Pro-Asp

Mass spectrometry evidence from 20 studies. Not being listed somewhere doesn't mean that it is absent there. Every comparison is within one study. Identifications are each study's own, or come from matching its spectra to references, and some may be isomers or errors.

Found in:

• infected red blood cells (Plasmodium falciparum with Homo sapiens) | 12 studies
• jejunum lumen (Homo sapiens) | 1 study
• feces (Homo sapiens) | 1 study
• intestinal lumen (Homo sapiens) | 1 study
• stool (Homo sapiens) | 1 study
• A549 cells (Homo sapiens) | 1 study
• A549 cells (Homo sapiens with Rickettsia parkeri) | 1 study
• stress erythroid progenitors (Mus musculus) | 1 study
• cecal contents (Mus musculus) | 1 study
• cecal contents (Mus musculus with Eggerthella lenta) | 1 study
• large intestine contents (Mus musculus) | 1 study
• large intestine contents (Mus musculus with Eggerthella lenta) | 1 study
• small intestine contents (Mus musculus) | 1 study
• small intestine contents (Mus musculus with Eggerthella lenta) | 1 study
• cultured cells (Plasmodium falciparum) | 1 study
• infected red blood cells (Plasmodium falciparum) | 1 study

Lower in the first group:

• indolmycin vs untreated, 78 h after drug administration (second cycle, 34 hpi), in P. falciparum 3D7-infected human erythrocyte cultures: 2.6-fold (n=3)
• indolmycin vs untreated, 88 h after drug administration (second cycle, 44 hpi), in P. falciparum 3D7-infected human erythrocyte cultures: 4.5-fold (n=3)
• MMV019721 (10x IC50, 2.5 h) vs untreated, in magnetically enriched Plasmodium falciparum 3D7-infected human red blood cells in culture: 1.7-fold (n=6)
• MLN0128 (10x IC50, 2.5 h) vs untreated, in MACS-purified trophozoite-stage Plasmodium falciparum 3D7-infected human red blood cells: 2.3-fold (n=3)
• MMV652103 (10x IC50, 2.5 h) vs untreated, in MACS-purified trophozoite-stage Plasmodium falciparum 3D7-infected human red blood cells: 1.7-fold (n=3)
• MMV1900328 (10x IC50, 2.5 h) vs untreated, in MACS-purified trophozoite-stage Plasmodium falciparum 3D7-infected human red blood cells: 1.9-fold (n=3)
• halofuginone (10x IC50, 2.5 h) vs no drug, in purified 3D7 Plasmodium falciparum-infected human red blood cells: 1.7-fold (n=3)
• MMV1081413 (10x IC50, 2.5 h) vs no drug, in purified 3D7 Plasmodium falciparum-infected human red blood cells: 1.6-fold (n=3)
• MMV1578884 (10x IC50, 2.5 h) vs no drug, in purified 3D7 Plasmodium falciparum-infected human red blood cells: 1.9-fold (n=3)
• TCMDC-124553 (10x IC50, 2.5 h) vs no drug, in purified 3D7 Plasmodium falciparum-infected human red blood cells: 1.8-fold (n=3)
• AZD0156 (10x IC50, 2.5 h) vs no drug, in magnetically purified Plasmodium falciparum 3D7-infected red blood cells: 4-fold (n=3)
• ZY19489 (10x IC50, 2.5 h) vs no drug, in MACS-purified trophozoite-stage Plasmodium falciparum 3D7 infected red blood cells: 1.6-fold (n=3)
• ZY19489 (10x IC50, 2.5 h) vs no drug, in MACS-purified trophozoite-stage Plasmodium falciparum Dd2 infected red blood cells: 3.6-fold (n=3)
• tadalafil analogue compound 19 (10x IC50, 2.5 h) vs DMSO, in magnet-purified Plasmodium falciparum 3D7-infected human red blood cells: 14-fold (n=3, technical repeats)
• tadalafil analogue compound 33 (10x IC50, 2.5 h) vs DMSO, in magnet-purified Plasmodium falciparum 3D7-infected human red blood cells: 3.3-fold (n=3, technical repeats)
• tadalafil analogue compound 35 (10x IC50, 2.5 h) vs DMSO, in magnet-purified Plasmodium falciparum 3D7-infected human red blood cells: 14-fold (n=3, technical repeats)
• tadalafil analogue compound 4 (10x IC50, 2.5 h) vs DMSO, in magnet-purified Plasmodium falciparum 3D7-infected human red blood cells: 15-fold (n=3, technical repeats)
• 8TTE vs DMSO control, in MACS-purified Plasmodium falciparum 3D7 infected human red blood cells at about 24 h post-invasion: 5.4-fold (n=9)
• artemisinin vs DMSO control, in MACS-purified Plasmodium falciparum 3D7 infected human red blood cells at about 24 h post-invasion: 7.4-fold (n=9)
• chloroquine vs DMSO control, in MACS-purified Plasmodium falciparum 3D7 infected human red blood cells at about 24 h post-invasion: 1.9-fold (n=9)